Title: Dnajc14 DnaJ homolog subfamily C member 14 in Rattus norvegicus [Q5XIX0]

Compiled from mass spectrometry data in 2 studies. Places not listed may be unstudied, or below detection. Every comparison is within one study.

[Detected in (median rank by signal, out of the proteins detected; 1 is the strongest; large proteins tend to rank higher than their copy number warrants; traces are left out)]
* INS-1E cells [#3400 of 10000 (1 study)]

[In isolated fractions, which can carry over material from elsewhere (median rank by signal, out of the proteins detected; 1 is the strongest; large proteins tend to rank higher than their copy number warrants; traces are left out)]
* INS-1E cells, membranes [#1500 of 9300 (1 study)]

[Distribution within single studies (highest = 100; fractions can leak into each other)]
* fractions of INS-1E cells: membranes 100, nucleus 38, whole 35

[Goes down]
* membrane-enriched fraction of rat L6 myoblast cell line differentiated into myotubes | 3 days of differentiation vs undifferentiated myoblasts | 1.4x (n=3)
* membrane-enriched fraction of rat L6 myoblast cell line differentiated into myotubes | 7-day myotubes vs undifferentiated myoblasts | 1.6x (n=3)

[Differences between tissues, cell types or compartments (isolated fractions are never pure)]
* Rattus norvegicus INS-1E cells | membrane fraction vs total lysate | 2.3x higher (n=3)